Title: adk (Adenylate kinase) in Enterococcus faecalis

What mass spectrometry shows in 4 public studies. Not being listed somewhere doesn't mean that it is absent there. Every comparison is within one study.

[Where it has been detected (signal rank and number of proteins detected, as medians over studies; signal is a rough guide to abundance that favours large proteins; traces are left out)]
* cultured cells	#120 of 1700 (2 studies, 80 to 150)
* biofilm (Proteus mirabilis with Enterococcus faecalis)	#270 of 5000 (1 study)

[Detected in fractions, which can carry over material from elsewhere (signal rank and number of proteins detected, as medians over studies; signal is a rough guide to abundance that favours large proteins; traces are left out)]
* cultured cells, soluble fraction	#95 of 1500 (1 study)